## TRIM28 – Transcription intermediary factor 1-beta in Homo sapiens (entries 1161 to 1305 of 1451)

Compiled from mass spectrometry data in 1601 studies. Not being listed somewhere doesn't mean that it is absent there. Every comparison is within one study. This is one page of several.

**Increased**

  formalin-fixed paraffin-embedded liver tissue from patients with hepatocellular carcinoma; lymphocyte-rich hepatocellular carcinoma vs adjacent normal tissue: 2.6x (n=13)
  RIPA-soluble protein fraction of human liver tissue; severe alcohol-related hepatitis vs healthy liver: 1.5x (n=11)
  RIPA-soluble protein fraction of human liver tissue; alcohol-related cirrhosis vs healthy liver: 1.9x (n=11)
  human LNCaP prostate cancer cells vs human RWPE-1 benign prostate epithelial cells; LNCaP prostate cancer cells vs benign RWPE-1 cells, both in MEM: 2.1x (n=3)
  surgically resected lung tissue from lung adenocarcinoma patients; lung adenocarcinoma vs matched adjacent normal lung: 1.9x (n=22)
  early-stage non-small cell lung cancer tumours; squamous cell carcinoma vs adenocarcinoma: 1.5x (n=32)
  early-stage non-small cell lung cancer tumours; large cell neuroendocrine carcinoma vs adenocarcinoma: 1.4x (n=10)
  formalin-fixed paraffin-embedded pancreas tissue from people; acinar cell carcinoma vs normal: 2x (n=9)
  formalin-fixed paraffin-embedded pancreas tissue from people; pancreatoblastoma vs normal: 2.7x (n=9)
  formalin-fixed paraffin-embedded pancreas tissue from people; pancreatic ductal adenocarcinoma vs normal: 1.5x (n=9)
  human PC3 prostate cancer cells vs human RWPE-1 benign prostate epithelial cells; PC3 prostate cancer cells vs benign RWPE-1 cells, both in MEM: 1.5x (n=3)
  formalin-fixed paraffin-embedded soft tissue sarcoma tumours from patients; synovial sarcoma vs undifferentiated pleomorphic sarcoma: 2.2x (n=8)
  formalin-fixed paraffin-embedded testis biopsies from men with azoospermia; hypospermatogenesis vs obstructive azoospermia with normal spermatogenesis: 2.1x (n=9)
  formalin-fixed paraffin-embedded testis biopsies from men with azoospermia; Sertoli cell only syndrome vs obstructive azoospermia with normal spermatogenesis: 4.2x (n=9)
  culture supernatant of human U937 cells; TNF plus Smac mimetic plus IDN-6556 (3 h) vs untreated: 1.6x (n=4)

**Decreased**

  human 1BR3-hTERT immortalized fibroblasts; 6 Gy irradiation (48 h) vs untreated, in PBRM1 knockout cells: 1.5x (n=2)
  human A549 cells; PR8 wild-type influenza A virus infection vs mock: 1.6x (n=6)
  human A549 cells; PR8 virus with NS1 F103/M106 infection vs mock: 2.8x (n=6)
  human A549 lung adenocarcinoma cells; bleomycin (60 ug/mL, 72 h) vs DMSO control: 1.6x (n=5)
  human bone marrow-derived mesenchymal stromal cells expanded in culture; adipogenic differentiation (14 days) vs undifferentiated: 1.6x (n=5)
  brain tissue from human donors; c9+FTLD-TDP vs healthy control: 2x (n=10)
  chronically stimulated human primary CD8+ T cells expanded in culture; TWS119 (7 µmol/L) vs DMSO: 1.5x (n=3)
  human cerebral organoids derived from stem cells; day 25 vs day 0 of differentiation: 1.4x (n=4)
  human cerebral organoids derived from stem cells; day 43 vs day 0 of differentiation: 1.4x (n=4)
  human cerebral organoids derived from stem cells; day 70 vs day 0 of differentiation: 1.6x (n=4)
  human cerebral organoids derived from stem cells; day 120 vs day 0 of differentiation: 1.7x (n=4)
  differentiated epithelial cells of human colon organoids grown in vitro vs stem cells of human colon organoids grown in vitro; differentiated cells vs stem cells: 1.9x (n=3)
  cortical neurons differentiated from human induced pluripotent stem cells vs neural progenitor cells differentiated from human induced pluripotent stem cells; neurons vs neural progenitor cells: 1.7x (n=6)
  10-week cortical organoids differentiated from human induced pluripotent stem cells vs human induced pluripotent stem cells (UCLiOO017-A-1 line); cortical organoids (IDMA medium) vs undifferentiated iPSCs: 2.1x (n=3)
  10-week cortical organoids differentiated from human induced pluripotent stem cells vs human induced pluripotent stem cells (UCLiOO017-A-1 line); cortical organoids (BrainPhys medium) vs undifferentiated iPSCs: 2.6x (n=3)
  human neocortex-derived neuroepithelial stem cell cultures; 120 days of differentiation vs undifferentiated stem cells: 1.8x (n=2)
  FACS-sorted erythroid cells from in vitro differentiation of human CD34+ hematopoietic stem and progenitor cells; orthochromatic stage vs polychromatophilic stage: 1.5x (n=4)
  human HCC827 lung adenocarcinoma cells; gefitinib-resistant HCC827/GR vs parental HCC827: 2.2x (n=3)
  lysosomes purified from human HEK293T cells; LYSET knockout vs wild type: 1.8x (n=3)
  human induced pluripotent stem cells undergoing hepatogenic differentiation; day 12 of hepatogenic differentiation vs day 0 undifferentiated: 2.8x (n=4)
  human induced pluripotent stem cells undergoing hepatogenic differentiation; day 12 of HC3X differentiation vs day 0 undifferentiated: 4.5x (n=4)
  human induced pluripotent stem cells undergoing hepatogenic differentiation; day 20 of HC3X differentiation vs day 0 undifferentiated: 6.4x (n=4)
  human HT-1080 fibrosarcoma cells; miR-940 overexpression vs control pre-miR transfection: 1.5x (n=4)
  human HT29 colorectal cancer cells; PHD2 and GSTP1 double knockout vs control: 1.8x (n=3)
  human HT-29 colorectal adenocarcinoma cells; 50 µM mitragynine (24 h) vs DMSO vehicle: 1.5x (n=5)
  human hTERT RPE-1 retinal pigment epithelial cells; ionizing radiation-induced senescence vs proliferating cells: 2.6x (n=4)
  human imBMEP-A immortalized bone marrow erythroid progenitor cells; day 7 vs day 0 of differentiation: 2.9x (n=8)
  proliferative early-passage human IMR90 lung fibroblasts; Inflachromene (5 days) vs untreated: 1.9x (n=3)
  induced hepatocytes differentiated from human iPSCs in culture vs human induced pluripotent stem cells; induced hepatocytes vs iPSCs, both control: 2.3x (n=5)
  human hiPSC-derived Ngn2-induced neurons vs human hiPSCs; Ngn2-induced neurons (18 days) vs hiPSCs: 3.7x (n=2)
  H9 human embryonic stem cells differentiating into induced neurons by NGN2 induction; day 6 vs day 0 of neuronal differentiation: 1.3x (n=2)
  H9 human embryonic stem cells differentiating into induced neurons by NGN2 induction; day 8 vs day 0 of neuronal differentiation: 1.4x (n=2)
  H9 human embryonic stem cells differentiating into induced neurons by NGN2 induction; day 10 vs day 0 of neuronal differentiation: 1.4x (n=2)
  H9 human embryonic stem cells differentiating into induced neurons by NGN2 induction; day 12 vs day 0 of neuronal differentiation: 1.4x (n=2)
  human iPSC-derived NGN2-induced glial-free excitatory neurons (igNeurons) differentiated from iPSCs; 9 days of differentiation vs undifferentiated iPSCs: 2.2x (n=3)
  human iPSC-derived NGN2-induced glial-free excitatory neurons (igNeurons) differentiated from iPSCs; day 40 neurons vs undifferentiated iPSCs: 5.6x (n=3)
  human iPSC-derived cardiomyocytes; day 60 vs day 5 of maturation, wild type: 2.2x (n=3)
  human iPSC-derived cardiomyocytes; day 60 vs day 5 of maturation, cTnC D65A mutant: 2.8x (n=3)
  human iPSC-derived endothelial cells vs human induced pluripotent stem cells; iPSC-derived endothelial cells (day 21) vs undifferentiated iPSCs: 2.6x (n=3)
  human induced pluripotent stem cells differentiated into keratinocytes in culture; day 17 of differentiation vs day 0: 1.6x (n=5)
  human KOLF2.1J iPSCs differentiated into neurons in culture; day 3 of neuronal differentiation vs undifferentiated iPSCs: 1.5x (n=5)
  human KOLF2.1J iPSCs differentiated into neurons in culture; day 7 of neuronal differentiation vs undifferentiated iPSCs: 2.3x (n=5)
  human KOLF2.1J iPSCs differentiated into neurons in culture; day 10 of neuronal differentiation vs undifferentiated iPSCs: 2.7x (n=5)
  human KOLF2.1J iPSCs differentiated into neurons in culture; day 14 of neuronal differentiation vs undifferentiated iPSCs: 3.3x (n=5); this study has 2 more such comparisons
  human NGN3-inducible iPSC-derived neurons (NGN3m line) differentiated in culture; day 5 vs day 0 of doxycycline-induced NGN3 differentiation: 1.8x (n=3)
  human NGN3-inducible iPSC-derived neurons (NGN3m line) differentiated in culture; day 5 vs day 3 of doxycycline-induced NGN3 differentiation: 1.5x (n=3)
  human Ff-I01 iPSCs differentiated into hepatocyte-like cells in 2D culture; day 13 of differentiation vs day 0 iPSCs: 1.6x (n=3)
  human Ff-I01 iPSCs differentiated into hepatocyte-like cells in 2D culture; day 17 of differentiation vs day 0 iPSCs: 3x (n=2)
  human Ff-I01 iPSCs differentiated into hepatocyte-like cells in 2D culture; day 21 of differentiation vs day 0 iPSCs: 4.3x (n=3)
  human jejunal enteroids derived from adult stem cells; basal-out suspension culture vs Matrigel culture, both in differentiation medium for 6 days: 1.8x (n=4)
  human jejunal enteroids derived from adult stem cells; apical-out suspension culture vs Matrigel culture, both in differentiation medium for 6 days: 2.5x (n=4)
  human JeKo-1 mantle cell lymphoma cells with CRISPR activation; CTL019 CAR-T cells (3 days) vs no CAR-T cells, non-targeting control: 1.7x (n=3)
  NP-40-soluble proteins of human K562 cells; heat shock (0 h recovery) vs mock shock: 1.3x (n=3)
  lysosomes isolated by Lyso-IP from human K562 CRISPRi cells (total lysosomal extract); ATP6V1E1 knockdown vs non-targeting control: 1.9x (n=3)
  immortalized human KM155C25 skeletal muscle satellite cells; differentiation day 3 (72 h) vs proliferating myoblasts (day -1): 1.3x (n=3)
  immortalized human KM155C25 skeletal muscle satellite cells; differentiation day 4 (96 h) vs proliferating myoblasts (day -1): 1.4x (n=3)
  fresh-frozen tumour tissue from patients with liver or bile duct cancers; hepatocellular carcinoma vs intrahepatic cholangiocarcinoma on normal liver: 2.4x (n=6)
  human LM3 hepatocellular carcinoma cells; MALAT1 knockdown vs negative control: 1.5x (n=3)
  airway cells laser-microdissected from human lung tissue sections; fibrotic honeycomb airways vs non-fibrotic control airways: 1.5x (n=6)
  human MCF-7 breast cancer cells; FGF2 (24 h) vs control: 2x (n=3)
  human MCF-7 breast cancer cells; FGF4 (24 h) vs control: 2.2x (n=3)
  human MDA-MB-231 breast cancer cells; CD44 siRNA knockdown vs control: 1.4x (n=3)
  human MDA-MB-231 breast cancer cells; palbociclib (7 days) vs DMSO, in serum-containing medium: 1.9x (n=2)
  human MDA-MB-231 breast cancer cells; palbociclib (7 days) vs DMSO, serum-free medium for the last 24 h: 1.7x (n=3)
  human MDA-MB-231 triple-negative breast cancer cells; radioresistant vs parental (radiosensitive): 2.9x (n=3)
  WHO grade I meningioma tumour tissue from patients; formalin-fixed paraffin-embedded vs fresh frozen preservation: 1.8x (n=8)
  human iPSC-derived patterned motor neurons; differentiation time point 10 vs time point 1: 1.9x (n=2)
  pancreatic cells differentiated in vitro from human embryonic stem cell line HUES8; day 59 duct-like organoids vs day 13 pancreatic progenitors: 1.6x (n=3)
  human RC-K8 lymphoma cell clones; ZNF217 knockout vs wild type: 1.5x (n=4)
  human RD embryonal rhabdomyosarcoma cells; STAU1 knockdown vs control: 1.6x (n=3)
  human ReNcell neural stem cells differentiated into neurons; day 8 vs day 0 of neuronal induction, 2D culture: 1.4x (n=2)
  human ReNcell neural stem cells differentiated into neurons; day 18 vs day 0 of neuronal induction, 2D culture: 1.8x (n=2)
  human RPE1 cells arrested in G1 with palbociclib; palbociclib alone (enlarged) vs palbociclib plus Torin1 for 6 days: 1.4x (n=3)
  sonicate fluid from arthroplasty components removed at revision surgery from people; periprosthetic joint infection vs non-infectious arthroplasty failure: 2x (n=24)
  human SW620 colorectal adenocarcinoma cells vs human SW480 colorectal adenocarcinoma cells; SW620 vs SW480 cells: 1.4x (n=3)
  culture supernatant of human THP-1 cells; TNF plus cycloheximide (4 h) vs before treatment: 2.1x (n=4)
  culture supernatant of human THP-1 cells; TNF plus cycloheximide (24 h) vs before treatment: 2.1x (n=4)
  PMA-differentiated human THP-1 macrophages vs human THP-1 cells; PMA-differentiated M0 macrophages vs undifferentiated THP-1 monocytes: 1.9x (n=3)
  human U1 promonocytic cells latently infected with HIV-1; prostratin vs untreated: 1.3x (n=3)
  human U937 promonocytic cells; prostratin vs untreated: 1.4x (n=3)
  human U937 promonocytic cells; DON plus prostratin vs untreated: 1.5x (n=3)
  human UM-Chor1 chordoma cells expressing Cas9; TBXT-inhibiting DARPin D4 vs control DARPin E3_5, both with non-targeting sgRNA: 1.8x (n=3)
  human UM-Chor1 chordoma cells expressing Cas9; TBXT-inhibiting DARPin D4 vs control DARPin E3_5, both with IGFBP3 knockout: 1.7x (n=3)
  human WI-38 fibroblast cells; aging vs control: 2.1x

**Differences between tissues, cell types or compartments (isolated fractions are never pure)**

  Homo sapiens; embryonal carcinoma cells vs foreskin fibroblasts: 4.7x higher (n=3)
  Homo sapiens; primary adipocytes vs stromal vascular fraction: 3.9x lower (n=7)
  archival FFPE triple-negative breast cancer tissue, laser-microdissected cellular neighborhoods; immune-enriched vs tumor-enriched cellular neighborhood: 2x lower (n=4)
  Homo sapiens culture medium; CAF secretome vs colorectal cancer cell secretome: 1.5x lower (n=9)
  Homo sapiens; CD8+ T cells vs B cells: 1.5x lower (n=4)
  Homo sapiens cultured cells; nucleus vs cytoplasm in mock-infected cells: 1.6x higher (n=4)
  conditioned medium of human DiFi colorectal cancer cells; supermeres vs extracellular vesicle pellet, 2D culture: 10x lower (n=3)
  conditioned medium of human DiFi colorectal cancer cells; supermeres vs extracellular vesicle pellet, 3D culture: quantified only in EV pellet 3D (n=3)
  Homo sapiens; embryonic stem cells vs foreskin fibroblasts: 4.9x higher (n=3)
  laser-capture microdissected formalin-fixed lung tissue from humans; epithelium overlying fibroblastic foci vs IPF alveoli: 1.9x higher (n=11)
  laser-microdissected epithelial cells from human fallopian tube lesions and high-grade serous carcinoma; FOXJ1-positive vs FOXJ1-negative epithelium: 1.6x lower (n=25)
  Homo sapiens; fibroblasts vs embryonic stem cells: 2.3x lower (n=3)
  Homo sapiens; fibroblasts vs iPSCs: 3.6x lower (n=3)
  Homo sapiens; foreskin fibroblasts vs H9 embryonic stem cells: 2x lower (n=3)
  Homo sapiens; foreskin fibroblasts vs HS980 embryonic stem cells: 2.1x lower (n=3)
  Homo sapiens foreskin fibroblasts; nuclear vs cytoplasmic fraction, mock-infected: 5.7x higher (n=3)
  Homo sapiens plasma membrane; HBMEC/ciB vs hCMEC/D3 plasma membrane: 3.9x higher (n=3)
  Homo sapiens HEK293F cells; nuclear fraction vs cytoplasmic fraction: 2.9x higher (n=4)
  Homo sapiens; hepatic stellate cells vs hepatocytes: 2.4x higher (n=3)
  Homo sapiens; HT-29 cells vs iPSCs: 2.2x lower (n=3)
  Homo sapiens; HUVECs vs iPSCs: 2.9x lower (n=3)
  Homo sapiens iPSC-derived cortical neurons; neurites vs somata, wild-type ZNF804A: 1.6x lower (n=5)
  sorted cells of the IDH1-mutant astrocytoma-derived line LGG275 after growth factor withdrawal; CD44-negative GLAST-negative oligodendrocyte-like cells vs CD44-positive GLAST-positive astrocyte-like cells: 1.6x higher (n=3)
  Homo sapiens; liver sinusoidal endothelial cells vs hepatocytes: 3.5x higher (n=3)
  Homo sapiens; low-density vs normal-density neutrophils, both from G-CSF-treated donors: 5.1x higher (n=6)
  Homo sapiens; low-density vs normal-density neutrophils, both after surgery: 4.4x higher (n=4)
  Homo sapiens; MCF-7 vs HEK293 cells: 1.5x higher (n=3)
  extracellular vesicles from human MDA-MB-231 breast cancer cells; MoVes vs small EVs: 2.4x lower (n=3)
  Homo sapiens; monocytes vs CD8+ T cells: 1.7x lower (n=4)
  Homo sapiens; stroma vs tumor epithelium: 2.4x lower (n=15)
  Homo sapiens; RKO cells vs iPSCs: 2x lower (n=3)
  Homo sapiens cell surface; RS4;11 B-ALL cells vs EBV B lymphoblastoid cells: 2.2x higher (n=3)
  Homo sapiens; tumor cell compartment vs stroma compartment, primary tumor: 2.7x higher (n=12)
  human SW480 colorectal cancer cells; small extracellular vesicles vs cell lysate: 320x lower (n=3)
  human SW480 colorectal cancer cells; small membrane-bound remnants vs cell lysate: 8.1x lower (n=3)
  human SW620 colorectal cancer cells; small membrane-bound remnants vs cell lysate: 42x lower (n=3)
  Homo sapiens; whole adipose tissue vs stromal vascular fraction: 1.7x lower (n=7)

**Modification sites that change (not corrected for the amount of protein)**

  K261 ubiquitination (diGly remnant on lysine) (Q13263): human SH-SY5Y cells; CCNF knockout vs wild type: 1.9x lower (n=4)
  K272 ubiquitination (diGly remnant on lysine) (Q13263): human SH-SY5Y cells; CCNF knockout vs wild type: 1.6x lower (n=4)
  K319 acetylation (Q13263): human JJN3 multiple myeloma cells; KANSL2 knockout vs wild type: 1.6x lower (n=4)
  K340 ubiquitination (GlyGly-Lys) (Q13263): human A549-ACE2 cells; SARS-CoV-2 infection (24 h) vs mock: 2.2x higher (n=4)
  S138 phosphorylation (Q13263): human DLD-1 cells; 10% serum (10 min) vs untreated: 6x lower (n=4)
  S14 phosphorylation (Q13263): human DLD-1 cells; 10% serum (10 min) vs untreated: 380x higher (n=4)
  S17 phosphorylation (Q13263): human SU-DHL-4 cells; additional 10% serum (10 min) vs untreated: 160x lower (n=4)
  S19 phosphorylation (Q13263): human cardiac myocytes (HCM) in culture; 10% serum (10 min) vs untreated: 2.2x lower (n=4)
  S19 phosphorylation (Q13263): human Jurkat T cells; activation for 6 h vs unstimulated: 2.2x lower (n=3)